Primary metabolites detected in maize kernels across a multi-parent breeding population

Kernels were harvested from many genetically distinct progeny of CUBIC, a synthetic maize population bred from 24 diverse founder lines. Their polar extracts were profiled by gas chromatography–mass spectrometry after trimethylsilyl derivatization. Only primary metabolites confirmed with authentic standards were kept, and the work aimed to find genes that govern kernel filling and nutritional composition.

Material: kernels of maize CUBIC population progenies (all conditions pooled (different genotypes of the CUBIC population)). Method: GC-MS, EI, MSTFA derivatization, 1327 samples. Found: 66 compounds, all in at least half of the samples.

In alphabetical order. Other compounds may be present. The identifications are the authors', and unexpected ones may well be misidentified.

- 2-Aminobutyric acid
- Adenine
- Alanine
- Allantoin
- Arabinose
- Arabitol
- Arginine
- Asparagine
- Aspartic acid
- beta-Alanine
- Citric acid
- Erythritol
- Ethanolamine
- FA 18:3
- Fructose
- Fumaric acid
- GABA
- Galactinol
- Galactose
- Gentiobiose
- Gluconic acid
- Glucose
- Glucose 6-phosphate
- Glutamic acid
- Glyceric acid
- Glycerol
- Glycerol 3-phosphate
- Glycine
- Guanine
- Histidine
- Isocitric acid
- Isoleucine
- Isomaltose
- Leucine
- Linoleic acid
- Lysine
- Malic acid
- Malonic acid
- Maltose
- Mannitol
- Methionine
- Methyl glucopyranoside
- myo-Inositol
- Nicotinic acid
- Oleic acid
- Ornithine
- Oxaloacetic acid
- Palmitic acid
- Phenylalanine
- Phosphate
- Pipecolic acid
- Proline
- Putrescine
- Pyroglutamic acid
- Raffinose
- Serine
- Succinic acid
- Sucrose
- Threonine
- trans-4-Hydroxyproline
- Trehalose
- Tryptophan
- Tyrosine
- Urea
- Valine
- Xylitol

Seed storage and nitrogen metabolism are well represented: free amino acids, allantoin and urea, the sugars sucrose, raffinose and maltose, and the fatty acids palmitic, oleic, linoleic and linolenic acid. The list is not ordered by abundance.